MAP7D2 (MAP7 domain containing 2), Gallus gallus [F1NKZ2]

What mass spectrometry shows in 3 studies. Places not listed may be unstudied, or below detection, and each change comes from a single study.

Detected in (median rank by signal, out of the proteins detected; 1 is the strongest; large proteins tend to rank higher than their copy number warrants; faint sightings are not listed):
brain  no. 1200 of 6300 (1 study)
liver  no. 2400 of 5300 (1 study)

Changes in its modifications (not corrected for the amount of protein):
S301+S303 phosphorylation (F1NKZ2): chicken embryos (blastoderm) | cold storage at 16 °C for 1 day vs fresh | 1.5-fold lower (n=3)
S301+S303 phosphorylation (F1NKZ2): chicken embryos (blastoderm) | diapause (cold storage at 16 °C for about a week) vs fresh | 1.6-fold lower (n=3)
S301+S303 phosphorylation (F1NKZ2): chicken embryos (blastoderm) | 4 h incubation at 37.8 °C vs diapause | 1.4-fold higher (n=3)